**Protein content of the dentate gyrus in adult APP NL-G-F knock-in mice [1-408 of 2860]**

The dentate gyrus, a hippocampal region where new neurons continue to form in adult rodents, was microdissected from the stimulated hemisphere of 6–7 month old App NL-G-F mice. These knock-in mice carry humanized amyloid precursor protein with Swedish, Arctic and Iberian mutations and develop amyloid plaques, so they serve as a model of Alzheimer's-type amyloidosis. The animals had received either sham treatment or temporal interference stimulation, a non-invasive approach in which two kilohertz electric fields overlap to produce a low-frequency (here theta-band) envelope deep in the brain. This page combines both groups.

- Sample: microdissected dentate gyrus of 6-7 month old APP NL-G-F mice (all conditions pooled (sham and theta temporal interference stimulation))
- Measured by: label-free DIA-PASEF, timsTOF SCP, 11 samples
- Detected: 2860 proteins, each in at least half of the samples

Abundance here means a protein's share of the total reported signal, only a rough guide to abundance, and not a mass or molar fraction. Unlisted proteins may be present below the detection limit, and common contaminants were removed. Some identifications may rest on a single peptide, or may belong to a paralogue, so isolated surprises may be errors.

rank	gene_name	abundance (%)	found_in
1	Actb/Acta2/Actg1	4.1	11/11
2	Tuba1a	2.2	11/11
3	H2ax/H2ac21	1.8	11/11
4	Ckb	1.8	11/11
5	H2bc21	1.8	11/11
6	H3-5/H3c1/H3c2/…	1.5	11/11
7	Calm1/Calm2/Calm3	1.2	11/11
8	Atp1a3/Atp1a2	1.2	11/11
9	Tuba4a/Tuba8	1.1	11/11
10	Sfn/Ywhag/Ywhae/…	0.99	11/11
11	Tubb4b/Tubb5/Tubb2a/…	0.92	11/11
12	Pkm	0.85	11/11
13	Tubb2a	0.82	11/11
14	Atp5f1b	0.81	11/11
15	Eno1/Eno2	0.78	11/11
16	Basp1	0.74	11/11
17	Atp5f1a	0.74	11/11
18	Gfap/Krt4/Krt8/…	0.71	11/11
19	H2bc7/H2bc14/H2bc3/…	0.66	11/11
20	Aldoa	0.61	11/11
21	Mdh1	0.56	11/11
22	Dpysl2	0.54	11/11
23	Gapdh	0.5	11/11
24	Camk2a	0.48	11/11
25	Ppia	0.48	11/11
26	H4c1	0.45	11/11
27	Thy1	0.43	11/11
28	Atp6v1a	0.4	11/11
29	Hspa2/Hspa8	0.4	11/11
30	Gnao1	0.4	11/11
31	Atp6v1b2	0.34	11/11
32	Ubb/Ubc/Rps27a/…	0.32	11/11
33	Eno2	0.32	11/11
34	Cfl1	0.32	11/11
35	Hnrnpa2b1	0.32	11/11
36	Stxbp1	0.31	11/11
37	Gnai1/Gnai2/Gnao1/…	0.31	10/11
38	Ppp3cb/Ppp3ca	0.3	11/11
39	Rab3a	0.3	11/11
40	Ywhaz	0.3	11/11
41	Hspa8	0.29	11/11
42	Hsp90ab1	0.29	11/11
43	Pgam1	0.29	11/11
44	Syn1	0.28	11/11
45	H1-4	0.28	11/11
46	Got1	0.27	11/11
47	Krt8/Krt77/Krt79/…	0.27	11/11
48	Eef1a1/Eef1a2	0.26	11/11
49	Atp1b1	0.26	11/11
50	Hpca/Ncald	0.26	11/11
51	Ppp3ca	0.25	11/11
52	Sptan1	0.24	11/11
53	Snca/Sncb	0.24	11/11
54	Dnm1	0.23	11/11
55	Cltc	0.23	11/11
56	Sptbn1	0.23	11/11
57	Glul	0.23	11/11
58	Pebp1	0.22	11/11
59	Map1a	0.22	11/11
60	Tpm3/Tpm1/Tpm2	0.21	11/11
61	Tnr	0.2	11/11
62	Rpl23a	0.2	11/11
63	Stx1a/Stx1b	0.2	11/11
64	Hsp90aa1/Hsp90ab1	0.2	11/11
65	Palm	0.2	11/11
66	Mapk1	0.2	11/11
67	H1-2/H1-3	0.2	11/11
68	Sod1	0.2	11/11
69	Mdh2	0.2	11/11
70	Nptn	0.19	11/11
71	Gnb1	0.19	11/11
72	Tubb5	0.19	11/11
73	Ckmt1	0.18	11/11
74	Trap1	0.18	11/11
75	Prdx2	0.18	11/11
76	Cox6c	0.18	11/11
77	Nsf	0.18	11/11
78	Mtco2	0.18	11/11
79	Atp6v1e1	0.18	11/11
80	Ywhag	0.17	11/11
81	Amph	0.17	11/11
82	Hnrnpu	0.17	11/11
83	Nfasc	0.17	11/11
84	Uqcrc1	0.16	11/11
85	Aldoc	0.16	11/11
86	Ncan	0.16	11/11
87	Hk1	0.16	11/11
88	Atp6v0a1	0.15	11/11
89	Atp5f1d	0.15	11/11
90	Prdx6	0.15	11/11
91	Uchl1	0.15	11/11
92	Tpi1	0.15	11/11
93	Sncb	0.15	11/11
94	Ldhb	0.15	11/11
95	Pgk2/Pgk1	0.14	11/11
96	Atp1a2	0.14	11/11
97	Mbp	0.14	11/11
98	Atp1a1	0.14	11/11
99	Prdx1	0.14	11/11
100	Tubb2b	0.14	11/11
101	Acat1	0.14	11/11
102	Cntn1	0.13	11/11
103	Myo9b	0.13	11/11
104	H1-0	0.13	11/11
105	Hapln1	0.13	11/11
106	Pfn2	0.13	11/11
107	Camk2b	0.13	11/11
108	Aco2	0.13	11/11
109	Atp4a/Atp1a3/Atp1a2/…	0.13	11/11
110	Lyz1	0.13	11/11
111	Bcan	0.13	11/11
112	Tubb6	0.12	11/11
113	Nme1/Nme2	0.12	11/11
114	Vdac2	0.12	11/11
115	Snap25	0.12	11/11
116	Atp5po	0.12	11/11
117	Hspd1	0.12	11/11
118	Atp6v1h	0.12	11/11
119	Gdi1/Gdi2	0.12	11/11
120	Slc8a2	0.12	11/11
121	Uqcrfs1	0.12	11/11
122	Gcc2	0.11	11/11
123	Capza1/Capza2	0.11	11/11
124	Map1b/Map1a	0.11	11/11
125	Fkbp1a	0.11	11/11
126	Tppp	0.11	11/11
127	Ywhae	0.11	11/11
128	Ogdh	0.11	11/11
129	Tuba8	0.11	11/11
130	Slc3a2	0.11	11/11
131	Map2	0.11	11/11
132	Uts2	0.1	11/11
133	Gstm1/Gstm5/Gstm7	0.1	11/11
134	Eftud2/Eef2	0.1	11/11
135	Epb41l1	0.1	11/11
136	Ywhab	0.099	11/11
137	Rpl7a	0.099	11/11
138	Hspe1	0.099	11/11
139	Ndufv1	0.099	11/11
140	Cox5a	0.095	11/11
141	Gna13	0.095	11/11
142	Ncam1	0.095	11/11
143	H2ac4/H2ac6/H2ac7/…	0.094	11/11
144	Kctd12	0.092	11/11
145	Phgdh	0.092	11/11
146	Cplx1/Cplx2	0.091	11/11
147	Pgk1	0.091	11/11
148	Hint1	0.09	11/11
149	Arpc4	0.09	11/11
150	Lsamp	0.089	11/11
151	Arg1	0.089	11/11
152	Sh3gl1/Sh3gl2	0.088	11/11
153	Psma1	0.088	11/11
154	Ncdn	0.086	11/11
155	Cttn	0.086	11/11
156	Tkt	0.085	11/11
157	Dlst	0.084	11/11
158	Dld	0.084	11/11
159	Bin1	0.084	11/11
160	Vamp2	0.084	11/11
161	Idh3a	0.083	11/11
162	Ap2a1/Ap2a2	0.083	11/11
163	Tubb4a	0.083	11/11
164	Alb	0.082	11/11
165	Atp2b1/Atp2b2	0.081	11/11
166	Vcan	0.081	11/11
167	Hspa9	0.081	11/11
168	Jup	0.08	11/11
169	Ptprs	0.079	11/11
170	Prdx4	0.079	11/11
171	Prdx5	0.079	11/11
172	Crmp1/Dpysl3	0.079	11/11
173	Mif	0.078	11/11
174	Ppp2r1a	0.078	11/11
175	Gnai2	0.077	11/11
176	Macroh2a2/Macroh2a1	0.077	11/11
177	Icam5	0.077	11/11
178	Slc1a2	0.077	11/11
179	Apoe	0.076	11/11
180	Pfn1	0.076	11/11
181	Tnik/Mink1	0.076	11/11
182	Wdr1	0.076	11/11
183	Clta	0.075	11/11
184	Pdxp	0.075	11/11
185	Ldha	0.074	11/11
186	Syn2	0.074	11/11
187	Ncl	0.074	11/11
188	Eef2	0.073	11/11
189	Rpl13	0.071	11/11
190	Pdxk	0.071	11/11
191	Vps16	0.071	11/11
192	Camkv	0.071	11/11
193	Add1	0.07	11/11
194	Hnrnpa3	0.07	11/11
195	Arpc3	0.069	11/11
196	Cadm2	0.069	11/11
197	Tep1	0.069	11/11
198	Got2	0.069	11/11
199	Anxa2	0.069	11/11
200	Pura	0.068	11/11
201	Ina	0.068	11/11
202	Rab3d/Rab8a/Rab8b/…	0.068	11/11
203	Phyhip	0.068	11/11
204	Cox4i1	0.067	11/11
205	Igsf8	0.067	11/11
206	Gprin1	0.067	11/11
207	Txn	0.066	11/11
208	Blmh	0.066	11/11
209	Tagln3	0.065	11/11
210	Rpl18	0.065	11/11
211	Ahcyl2/Ahcyl1	0.065	11/11
212	Vsnl1	0.065	11/11
213	Actn4/Actn1	0.065	11/11
214	Ywhah	0.065	11/11
215	Uba1	0.064	11/11
216	Hbb-b1	0.064	11/11
217	Necap1	0.062	11/11
218	Coro1a	0.062	11/11
219	Fabp3	0.062	11/11
220	Cs	0.062	11/11
221	Psma4	0.062	11/11
222	Cct8	0.062	11/11
223	Gnb2	0.061	11/11
224	Vcp	0.061	11/11
225	Calb1/Calb2	0.061	11/11
226	Myef2	0.061	11/11
227	Ndufa13	0.061	11/11
228	Nrcam	0.061	11/11
229	Crym	0.061	11/11
230	Imp4	0.061	11/11
231	Tubb3	0.06	11/11
232	Srsf3	0.06	11/11
233	Add2	0.059	11/11
234	Tom1l2	0.059	11/11
235	Gda	0.059	11/11
236	Rpl12	0.059	11/11
237	Glud1	0.059	11/11
238	Rpl27a	0.059	11/11
239	Ank3/Ank2	0.058	11/11
240	Atp6v0d1	0.058	11/11
241	Dlat	0.058	11/11
242	Ndrg2	0.058	11/11
243	Ppp2cb/Ppp2ca	0.058	11/11
244	Slc12a5	0.058	11/11
245	Scg2	0.057	11/11
246	Rida	0.057	11/11
247	Pdha1	0.056	11/11
248	Uqcrh	0.056	11/11
249	Hspa5	0.056	11/11
250	Park7	0.055	11/11
251	Map6	0.055	11/11
252	Mapt	0.055	11/11
253	Tollip	0.055	11/11
254	Pdhb	0.055	11/11
255	Pygb	0.054	11/11
256	Epdr1	0.054	11/11
257	Insrr	0.054	11/11
258	Cox5b	0.054	11/11
259	Anxa5	0.054	11/11
260	Acta2	0.054	11/11
261	Cox6b1	0.054	11/11
262	Epb41l3	0.054	11/11
263	Synj1	0.053	11/11
264	Ndufs1	0.053	11/11
265	Hnrnpk	0.053	11/11
266	Gatd3	0.053	11/11
267	Cpne6	0.052	11/11
268	Rpl31	0.052	11/11
269	Pmpcb/Uqcrc1	0.051	11/11
270	Hdgfl2	0.051	11/11
271	Rps2	0.051	11/11
272	Ran	0.051	11/11
273	Sh3bgrl3	0.05	11/11
274	Dctn2	0.05	11/11
275	Pcp4	0.05	11/11
276	Cap1	0.05	11/11
277	Mdm1	0.05	11/11
278	Atp5pf	0.05	11/11
279	Pdia3	0.049	11/11
280	Gja1	0.049	11/11
281	Prrt2	0.049	11/11
282	Khsrp	0.049	11/11
283	Bsg	0.049	11/11
284	Kcng4	0.049	10/11
285	Prrt1	0.049	11/11
286	Prdx3	0.049	11/11
287	Pgrmc1	0.049	11/11
288	Gpm6a	0.049	11/11
289	Snap91	0.048	11/11
290	Hook2	0.048	10/11
291	Plec	0.048	11/11
292	Arpc1a	0.048	11/11
293	Sfpq/Nono	0.048	11/11
294	Pgam2/Pgam1	0.048	11/11
295	Rpl22	0.048	11/11
296	Cyc1	0.047	11/11
297	Rpl6	0.047	11/11
298	Mog	0.047	11/11
299	Ntm	0.047	11/11
300	Eif4a2/Eif4a1	0.047	11/11
301	Ptms	0.047	11/11
302	Csrp1	0.046	11/11
303	Sfxn3	0.046	11/11
304	Pfkl/Pfkm/Pfkp	0.046	11/11
305	Stx1b	0.046	11/11
306	Dnm1l	0.046	11/11
307	Hnrnpl	0.046	11/11
308	Nipsnap1	0.046	11/11
309	Syncrip	0.046	11/11
310	Cpne2/Cpne7/Cpne4/…	0.045	11/11
311	Rpl4	0.045	11/11
312	Ptk2b	0.045	11/11
313	Vps52	0.045	11/11
314	Atp5pd	0.045	11/11
315	Ccdc50	0.045	10/11
316	Stmn1	0.044	11/11
317	Vdac1	0.044	11/11
318	Vim	0.044	11/11
319	Psma2	0.044	11/11
320	Dync1h1	0.044	11/11
321	Pacsin1	0.044	11/11
322	Rac3/Rac1	0.044	11/11
323	Impa1	0.044	11/11
324	Aldh5a1	0.044	11/11
325	Ndufc2	0.043	11/11
326	Rab11b	0.043	11/11
327	Ptprz1	0.043	11/11
328	Syngr3	0.043	11/11
329	Slc25a3	0.043	11/11
330	Cst3	0.043	11/11
331	Map4	0.043	11/11
332	Hnrnpm	0.042	11/11
333	Aifm1	0.042	11/11
334	Gpi	0.042	11/11
335	Ddx39b	0.042	11/11
336	Mios	0.042	8/11
337	Matr3	0.042	11/11
338	Myl6	0.042	11/11
339	Dmtn	0.042	11/11
340	Rpl8	0.042	11/11
341	Rps8	0.042	11/11
342	Cspg5	0.042	11/11
343	Ap2m1	0.041	11/11
344	Ank2	0.041	11/11
345	Atp5f1c	0.041	11/11
346	Rps4x	0.041	11/11
347	Nefl	0.041	11/11
348	Aak1	0.041	11/11
349	Mapre3	0.041	11/11
350	Rps14	0.041	11/11
351	Dhx9	0.041	11/11
352	Hba	0.04	11/11
353	Rpl15	0.04	11/11
354	Map6d1	0.04	11/11
355	Pc	0.04	11/11
356	Hnrnpa1	0.04	11/11
357	Npepps	0.04	11/11
358	Pa2g4	0.04	11/11
359	Omg	0.04	11/11
360	Asrgl1	0.04	11/11
361	Pcsk1n	0.04	11/11
362	Hp1bp3	0.039	11/11
363	Dpysl4	0.039	11/11
364	Nherf1	0.039	11/11
365	Dlg4	0.039	11/11
366	Lin7a	0.039	11/11
367	Glo1	0.038	11/11
368	Sh3gl2	0.038	11/11
369	Phyhipl/Phyhip	0.038	11/11
370	Slc25a5	0.038	11/11
371	Ube2n	0.038	11/11
372	Grb2	0.037	11/11
373	Baiap2	0.037	11/11
374	Uba2	0.037	11/11
375	Zscan12	0.037	11/11
376	Rps3a	0.037	11/11
377	Dpysl5	0.037	11/11
378	Gars1	0.037	11/11
379	Rpl5	0.037	11/11
380	Plp1	0.037	11/11
381	Dbnl	0.037	11/11
382	Hsph1	0.037	11/11
383	Cap2	0.037	11/11
384	Rps7	0.037	11/11
385	Ap1b1	0.036	11/11
386	Hpcal1/Hpca	0.036	11/11
387	Gsk3b	0.036	11/11
388	Nefm	0.036	11/11
389	Ganab	0.036	11/11
390	Hspa4l	0.036	11/11
391	Rtn4	0.036	11/11
392	Gphn	0.036	11/11
393	Gpc1	0.036	11/11
394	Septin11/Septin8/Septin6	0.035	11/11
395	Cycs	0.035	11/11
396	Rps11	0.035	11/11
397	Sirpa	0.035	11/11
398	Rps28	0.035	11/11
399	Anxa6	0.035	11/11
400	Gpd2	0.035	11/11
401	Camk2d	0.035	11/11
402	Gulo	0.035	8/11
403	Ca2	0.035	11/11
404	Psmb6	0.035	11/11
405	Prkcg	0.034	11/11
406	Cpe	0.034	11/11
407	Luzp1	0.034	9/11
408	Ndufb10	0.034	11/11

Neuronal and synaptic proteins rank high, including creatine kinase B, the neuronal Na+/K+-ATPase alpha-3 subunit, CaMKII alpha, Thy-1, synapsin-1, Munc18-1 (Stxbp1) and Rab3a, alongside cytoskeletal tubulins, actin and glycolytic enzymes. Core histones are also prominent, which fits the densely packed granule-cell nuclei of this region. Glial fibrillary acidic protein is among the more abundant rows, though it shares peptides with several keratins.